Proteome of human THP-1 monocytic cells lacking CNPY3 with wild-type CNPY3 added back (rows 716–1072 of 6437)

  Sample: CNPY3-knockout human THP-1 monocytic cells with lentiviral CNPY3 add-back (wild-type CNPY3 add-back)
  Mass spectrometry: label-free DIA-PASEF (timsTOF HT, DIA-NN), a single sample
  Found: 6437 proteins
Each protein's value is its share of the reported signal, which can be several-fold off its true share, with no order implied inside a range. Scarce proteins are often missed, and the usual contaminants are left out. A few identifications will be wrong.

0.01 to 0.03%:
symbol	protein_name
ABCE1	ATP-binding cassette sub-family E member 1
ABCF1	ATP-binding cassette sub-family F member 1
ACAT2	Acetyl-CoA acetyltransferase, cytosolic
ACSL4	Long-chain-fatty-acid--CoA ligase 4
ACY1	Aminoacylase-1
ADAR	Double-stranded RNA-specific adenosine deaminase
ADH5	Alcohol dehydrogenase class-3
ADI1	Acireductone dioxygenase
AGPS	Alkyldihydroxyacetonephosphate synthase, peroxisomal
AIMP1	Aminoacyl tRNA synthase complex-interacting multifunctional protein 1
AK6	Adenylate kinase isoenzyme 6
AKR1B1	Aldo-keto reductase family 1 member B1
ALDH18A1	Delta-1-pyrroline-5-carboxylate synthase
ANXA2	Annexin A2
ANXA6	Annexin A6
AP1B1	AP-1 complex subunit beta-1
AP2S1	AP-2 complex subunit sigma
APEH	Acylamino-acid-releasing enzyme
APMAP	Adipocyte plasma membrane-associated protein
ARCN1	Coatomer subunit delta
ARF4	ADP-ribosylation factor 4
ARGLU1	Arginine and glutamate-rich protein 1
ARHGAP4	Rho GTPase-activating protein 4
ARHGEF1	Rho guanine nucleotide exchange factor 1
ARL6IP5	PRA1 family protein 3
ATG7	Ubiquitin-like modifier-activating enzyme ATG7
ATOX1	Copper transport protein ATOX1
ATP6V0D1	V-type proton ATPase subunit d 1
ATP6V1A	V-type proton ATPase catalytic subunit A
ATP6V1B2	V-type proton ATPase subunit B, brain isoform
ATP6V1G1	V-type proton ATPase subunit G 1
ATXN2L	Ataxin-2-like protein
BAX	Apoptosis regulator BAX
BAZ1B	Tyrosine-protein kinase BAZ1B
BCLAF1	Bcl-2-associated transcription factor 1
BRIX1	Ribosome biogenesis protein BRX1 homolog
BROX	BRO1 domain-containing protein BROX
BZW1	eIF5-mimic protein 2
BZW2	eIF5-mimic protein 1
CACYBP	Calcyclin-binding protein
CAD	Multifunctional protein CAD
CAPNS1	Calpain small subunit 1
CARHSP1	Calcium-regulated heat-stable protein 1
CCAR2	Cell cycle and apoptosis regulator protein 2
CD47	Leukocyte surface antigen CD47
CDC5L	Cell division cycle 5-like protein
CDK1	Cyclin-dependent kinase 1
CDK6	Cyclin-dependent kinase 6
CDV3	Protein CDV3 homolog
CHCHD3	MICOS complex subunit MIC19
CHI3L1	Chitinase-3-like protein 1
CHMP4B	Charged multivesicular body protein 4b
CHTOP	Chromatin target of PRMT1 protein
CKB	Creatine kinase B-type
CLNS1A	Methylosome subunit pICln
CNP	2',3'-cyclic-nucleotide 3'-phosphodiesterase
COPB2	Coatomer subunit beta'
COPE	Coatomer subunit epsilon
COPG1	Coatomer subunit gamma-1
CORO1B	Coronin-1B
CPD	Carboxypeptidase D
CPSF6	Cleavage and polyadenylation specificity factor subunit 6
CRABP1	Cellular retinoic acid-binding protein 1
CRKL	Crk-like protein
CSDE1	Cold shock domain-containing protein E1
CTNNBL1	Beta-catenin-like protein 1
CTSB	Cathepsin B
CTSG	Cathepsin G
CYB5R3	NADH-cytochrome b5 reductase 3
CYFIP1	Cytoplasmic FMR1-interacting protein 1
DACH1	Dachshund homolog 1
DAD1	Dolichyl-diphosphooligosaccharide--protein glycosyltransferase subunit DAD1
DCXR	L-xylulose reductase
DDB1	DNA damage-binding protein 1
DDX1	ATP-dependent RNA helicase DDX1
DDX18	ATP-dependent RNA helicase DDX18
DDX27	Probable ATP-dependent RNA helicase DDX27
DDX46	Probable ATP-dependent RNA helicase DDX46
DIAPH1	Protein diaphanous homolog 1
DKC1	H/ACA ribonucleoprotein complex subunit DKC1
DLAT	Dihydrolipoyllysine-residue acetyltransferase component of pyruvate dehydrogenase complex, mitochondrial
DNAJA1	DnaJ homolog subfamily A member 1
DNM2	Dynamin-2
DNPH1	5-hydroxymethyl-dUMP N-hydrolase
DPP3	Dipeptidyl peptidase 3
DPP7	Dipeptidyl peptidase 2
DR1	Protein Dr1
DYNLRB1	Dynein light chain roadblock-type 1
EBNA1BP2	Probable rRNA-processing protein EBP2
ECI1	Enoyl-CoA delta isomerase 1, mitochondrial
EFHD2	EF-hand domain-containing protein D2
EIF2S3	Eukaryotic translation initiation factor 2 subunit 3
EIF3D	Eukaryotic translation initiation factor 3 subunit D
EIF3F	Eukaryotic translation initiation factor 3 subunit F
EIF3I	Eukaryotic translation initiation factor 3 subunit I
EIF3K	Eukaryotic translation initiation factor 3 subunit K
EIF3M	Eukaryotic translation initiation factor 3 subunit M
EIF4EBP1	Eukaryotic translation initiation factor 4E-binding protein 1
EIF5	Eukaryotic translation initiation factor 5
EIF6	Eukaryotic translation initiation factor 6
ELOB	Elongin-B
ENSA	Alpha-endosulfine
EPB41L2	Band 4.1-like protein 2
ERAP1	Endoplasmic reticulum aminopeptidase 1
ERLIN2	Erlin-2
ETFB	Electron transfer flavoprotein subunit beta
ETHE1	Persulfide dioxygenase ETHE1, mitochondrial
FAH	Fumarylacetoacetase
FARSA	Phenylalanine--tRNA ligase alpha subunit
FARSB	Phenylalanine--tRNA ligase beta subunit
FIP1L1	Pre-mRNA 3'-end-processing factor FIP1
FKBP3	Peptidyl-prolyl cis-trans isomerase FKBP3
FKBP5	Peptidyl-prolyl cis-trans isomerase FKBP5
FLNB	Filamin-B
FSCN1	Fascin
FTSJ3	pre-rRNA 2'-O-ribose RNA methyltransferase FTSJ3
FUBP3	Far upstream element-binding protein 3
FXR1	RNA-binding protein FXR1
G3BP2	Ras GTPase-activating protein-binding protein 2
GALK1	Galactokinase
GAR1	H/ACA ribonucleoprotein complex subunit 1
GATD3	Glutamine amidotransferase-like class 1 domain-containing protein 3, mitochondrial
GCN1	Stalled ribosome sensor GCN1
GFM1	Elongation factor G, mitochondrial
GLB1	Beta-galactosidase
GMFG	Glia maturation factor gamma
GNAI3	Guanine nucleotide-binding protein G(i) subunit alpha-3
GNB1	Guanine nucleotide-binding protein G(I)/G(S)/G(T) subunit beta-1
GNL3	Guanine nucleotide-binding protein-like 3
GSR	Glutathione reductase, mitochondrial
GTF2I	General transcription factor II-I
GTSF1	Gametocyte-specific factor 1
H1-0	Histone H1.0
HAT1	Histone acetyltransferase type B catalytic subunit
HCFC1	Host cell factor 1
HEXA	Beta-hexosaminidase subunit alpha
HLA-A	HLA class I histocompatibility antigen, A alpha chain
HNRNPF	Heterogeneous nuclear ribonucleoprotein F
HNRNPUL1	Heterogeneous nuclear ribonucleoprotein U-like protein 1
HNRNPUL2	Heterogeneous nuclear ribonucleoprotein U-like protein 2
HPCAL1	Hippocalcin-like protein 1
HSD17B11	Estradiol 17-beta-dehydrogenase 11
HSD17B4	Peroxisomal multifunctional enzyme type 2
IDH1	Isocitrate dehydrogenase [NADP] cytoplasmic
IDH3A	Isocitrate dehydrogenase [NAD] subunit alpha, mitochondrial
IGF2BP2	Insulin-like growth factor 2 mRNA-binding protein 2
IK	Protein Red
IMPA1	Inositol monophosphatase 1
IPO4	Importin-4
IPO7	Importin-7
ISOC2	Isochorismatase domain-containing protein 2
KIF5B	Kinesin-1 heavy chain
LAIR1	Leukocyte-associated immunoglobulin-like receptor 1
LAMTOR1	Ragulator complex protein LAMTOR1
LARP1	La-related protein 1
LBR	Delta(14)-sterol reductase LBR
LRPAP1	Alpha-2-macroglobulin receptor-associated protein
LRRC47	Leucine-rich repeat-containing protein 47
LRRFIP1	Leucine-rich repeat flightless-interacting protein 1
LSM2	U6 snRNA-associated Sm-like protein LSm2
LSM4	U6 snRNA-associated Sm-like protein LSm4
LSM6	U6 snRNA-associated Sm-like protein LSm6
LUC7L3	Luc7-like protein 3
M6PR	Cation-dependent mannose-6-phosphate receptor
MAN2B1	Lysosomal alpha-mannosidase
MAP4	Microtubule-associated protein 4
MCM4	DNA replication licensing factor MCM4
ME2	NAD-dependent malic enzyme, mitochondrial
MICAL1	[F-actin]-monooxygenase MICAL1
MLEC	Malectin
MOB1B/MOB1A	MOB kinase activator 1B
MOGS	Mannosyl-oligosaccharide glucosidase
MPO	Myeloperoxidase
MSH6	DNA mismatch repair protein Msh6
MTHFD1L	Monofunctional C1-tetrahydrofolate synthase, mitochondrial
MTHFS	5-formyltetrahydrofolate cyclo-ligase
MTPN	Myotrophin
MTREX	Exosome RNA helicase MTR4
MYBBP1A	Myb-binding protein 1A
MYDGF	Myeloid-derived growth factor
MYL9	Myosin regulatory light polypeptide 9
MYO1F	Unconventional myosin-If
MYO1G	Unconventional myosin-Ig
NAA50	N-alpha-acetyltransferase 50
NANS	N-acetylneuraminate-9-phosphate synthase
NAP1L4	Nucleosome assembly protein 1-like 4
NAPA	Alpha-soluble NSF attachment protein
NAT10	RNA cytidine acetyltransferase
NAXE	NAD(P)H-hydrate epimerase
NCSTN	Nicastrin
NDUFA10	NADH dehydrogenase [ubiquinone] 1 alpha subcomplex subunit 10, mitochondrial
NDUFA13	NADH dehydrogenase [ubiquinone] 1 alpha subcomplex subunit 13
NDUFA9	NADH dehydrogenase [ubiquinone] 1 alpha subcomplex subunit 9, mitochondrial
NDUFB11	NADH dehydrogenase [ubiquinone] 1 beta subcomplex subunit 11, mitochondrial
NDUFB4	NADH dehydrogenase [ubiquinone] 1 beta subcomplex subunit 4
NDUFV2	NADH dehydrogenase [ubiquinone] flavoprotein 2, mitochondrial
NEDD8	Ubiquitin-like protein NEDD8
NHP2	H/ACA ribonucleoprotein complex subunit 2
NIPSNAP1	Protein NipSnap homolog 1
NNT	NAD(P) transhydrogenase, mitochondrial
NOL11	Nucleolar protein 11
NOLC1	Nucleolar and coiled-body phosphoprotein 1
NPEPPS	Puromycin-sensitive aminopeptidase
NQO1	NAD(P)H dehydrogenase [quinone] 1
NSDHL	Sterol-4-alpha-carboxylate 3-dehydrogenase, decarboxylating
NUDT5	ADP-sugar pyrophosphatase
NUTF2	Nuclear transport factor 2
OGDH	2-oxoglutarate dehydrogenase complex component E1
OPA1	Dynamin-like GTPase OPA1, mitochondrial
OSTC	Oligosaccharyltransferase complex subunit OSTC
OXSR1	Serine/threonine-protein kinase OSR1
P3H1	Prolyl 3-hydroxylase 1
PAK2	Serine/threonine-protein kinase PAK 2
PARVG	Gamma-parvin
PCK2	Phosphoenolpyruvate carboxykinase [GTP], mitochondrial
PDAP1	28 kDa heat- and acid-stable phosphoprotein
PDCD4	Programmed cell death protein 4
PDHA1	Pyruvate dehydrogenase E1 component subunit alpha, somatic form, mitochondrial
PDHB	Pyruvate dehydrogenase E1 component subunit beta, mitochondrial
PDLIM7	PDZ and LIM domain protein 7
PFKL	ATP-dependent 6-phosphofructokinase, liver type
PFKP	ATP-dependent 6-phosphofructokinase, platelet type
PGRMC1	Membrane-associated progesterone receptor component 1
PNPT1	Polyribonucleotide nucleotidyltransferase 1, mitochondrial
PPIF	Peptidyl-prolyl cis-trans isomerase F, mitochondrial
PPIL1	Peptidyl-prolyl cis-trans isomerase-like 1
PPP1CB	Serine/threonine-protein phosphatase PP1-beta catalytic subunit
PPP1R7	Protein phosphatase 1 regulatory subunit 7
PPP3CA	Protein phosphatase 3 catalytic subunit alpha
PREB	Guanine nucleotide-exchange factor SEC12
PREP	Prolyl endopeptidase
PRKAR2A	cAMP-dependent protein kinase type II-alpha regulatory subunit
PRKCD	Protein kinase C delta type
PRMT1	Protein arginine N-methyltransferase 1
PRMT5	Protein arginine N-methyltransferase 5
PRPF6	Pre-mRNA-processing factor 6
PRPF8	Pre-mRNA-processing-splicing factor 8
PRPS2/PRPS1	Ribose-phosphate pyrophosphokinase 2
PRTN3	Myeloblastin
PSAT1	Phosphoserine aminotransferase
PSMA3	Proteasome subunit alpha type-3
PSMB4	Proteasome subunit beta type-4
PSMC4	26S proteasome regulatory subunit 6B
PSMC6	26S proteasome regulatory subunit 10B
PSMD1	26S proteasome non-ATPase regulatory subunit 1
PSMD13	26S proteasome non-ATPase regulatory subunit 13
PSMD2	26S proteasome non-ATPase regulatory subunit 2
PSMD3	26S proteasome non-ATPase regulatory subunit 3
PSMD4	26S proteasome non-ATPase regulatory subunit 4
PSMD8	26S proteasome non-ATPase regulatory subunit 8
PSME3	Proteasome activator complex subunit 3
PYM1	Partner of Y14 and mago
QARS1	Glutamine--tRNA ligase
QKI	KH domain-containing RNA-binding protein QKI
RAB10	Ras-related protein Rab-10
RAB18	Ras-related protein Rab-18
RAB6A	Ras-related protein Rab-6A
RANBP6	Ran-binding protein 6
RAP1A	Ras-related protein Rap-1A
RBBP7	Histone-binding protein RBBP7
RBM3	RNA-binding protein 3
RBM4B/RBM4	RNA-binding protein 4B
RFC5	Replication factor C subunit 5
RNASET2	Ribonuclease T2
RNGTT	mRNA-capping enzyme
RNPEP	Aminopeptidase B
RPA1	Replication protein A 70 kDa DNA-binding subunit
RPA2	Replication protein A 32 kDa subunit
RPA3	Replication protein A 14 kDa subunit
RPL35A	Large ribosomal subunit protein eL33
RPL39/RPL39P5	Large ribosomal subunit protein eL39
RPS15	Small ribosomal subunit protein uS19
RRS1	Ribosome biogenesis regulatory protein homolog
RSU1	Ras suppressor protein 1
RTN4	Reticulon-4
SAFB	Scaffold attachment factor B1
SAMHD1	Deoxynucleoside triphosphate triphosphohydrolase SAMHD1
SAMM50	Sorting and assembly machinery component 50 homolog
SAR1A	Small COPII coat GTPase SAR1A
SART3	Spliceosome associated factor 3, U4/U6 recycling protein
SDHA	Succinate dehydrogenase [ubiquinone] flavoprotein subunit, mitochondrial
SEC11A	Signal peptidase complex catalytic subunit SEC11A
SEC23B	Protein transport protein Sec23B
SEC24C	Protein transport protein Sec24C
SEC31A	Protein transport protein Sec31A
SF1	Splicing factor 1
SF3A1	Splicing factor 3A subunit 1
SF3A2	Splicing factor 3A subunit 2
SF3A3	Splicing factor 3A subunit 3
SFXN1	Sideroflexin-1
SKP1	S-phase kinase-associated protein 1
SMAP2	Stromal membrane-associated protein 2
SMARCA5	SWI/SNF-related matrix-associated actin-dependent regulator of chromatin subfamily A member 5
SMARCE1	SWI/SNF-related matrix-associated actin-dependent regulator of chromatin subfamily E member 1
SMC1A	Structural maintenance of chromosomes protein 1A
SNRNP200	U5 small nuclear ribonucleoprotein 200 kDa helicase
SNRPB	Small nuclear ribonucleoprotein-associated proteins B and B'
SNRPC	U1 small nuclear ribonucleoprotein C
SNU13	NHP2-like protein 1
SNX2	Sorting nexin-2
SNX3	Sorting nexin-3
SON	Protein SON
SRI	Sorcin
SRPRA	Signal recognition particle receptor subunit alpha
SRPRB	Signal recognition particle receptor subunit beta
SRRM1	Serine/arginine repetitive matrix protein 1
SRRM2	Serine/arginine repetitive matrix protein 2
SRRT	Serrate RNA effector molecule homolog
SRSF11	Serine/arginine-rich splicing factor 11
SRSF4	Serine/arginine-rich splicing factor 4
SSR1	Translocon-associated protein subunit alpha
SSR3	Translocon-associated protein subunit gamma
STAMBPL1	AMSH-like protease
STAT1	Signal transducer and activator of transcription 1-alpha/beta
STOM	Stomatin
SUGT1	Protein SGT1 homolog
SUMO1	Small ubiquitin-related modifier 1
TBCB	Tubulin-folding cofactor B
TFAM	Transcription factor A, mitochondrial
TFG	Protein TFG
THOC2	THO complex subunit 2
TIMM23	Mitochondrial import inner membrane translocase subunit Tim23
TMED2	Transmembrane emp24 domain-containing protein 2
TMED5	Transmembrane emp24 domain-containing protein 5
TMEM109	Voltage-gated monoatomic cation channel TMEM109
TOMM5	Mitochondrial import receptor subunit TOM5 homolog
TOP2A	DNA topoisomerase 2-alpha
TOP2B	DNA topoisomerase 2-beta
TPP2	Tripeptidyl-peptidase 2
TRIR	Telomerase RNA component interacting RNase
TSFM	Elongation factor Ts, mitochondrial
TSN	Translin
TTC1	Tetratricopeptide repeat protein 1
TUBB3/TUBB6	Tubulin beta-3 chain
TXNRD1	Thioredoxin reductase 1, cytoplasmic
U2AF1	Splicing factor U2AF 35 kDa subunit
UBA2	SUMO-activating enzyme subunit 2
UBE2D3/UBE2D2	Ubiquitin-conjugating enzyme E2 D3
UBE2K	Ubiquitin-conjugating enzyme E2 K
UBL5	Ubiquitin-like protein 5
UCHL3	Ubiquitin carboxyl-terminal hydrolase isozyme L3
UFD1	Ubiquitin recognition factor in ER-associated degradation protein 1
UQCRC1	Cytochrome b-c1 complex subunit 1, mitochondrial
UQCRC2	Cytochrome b-c1 complex subunit 2, mitochondrial
UQCRFS1	Cytochrome b-c1 complex subunit Rieske, mitochondrial
UQCRH	Cytochrome b-c1 complex subunit 6, mitochondrial
USP14	Ubiquitin carboxyl-terminal hydrolase 14
VBP1	Prefoldin subunit 3
VPS26A	Vacuolar protein sorting-associated protein 26A
VPS35	Vacuolar protein sorting-associated protein 35
VTA1	Vacuolar protein sorting-associated protein VTA1 homolog
WBP11	WW domain-binding protein 11
WDR12	Ribosome biogenesis protein WDR12
XPO1	Exportin-1
YBX1	Y-box-binding protein 1
YWHAH	14-3-3 protein eta
ZNF207	BUB3-interacting and GLEBS motif-containing protein ZNF207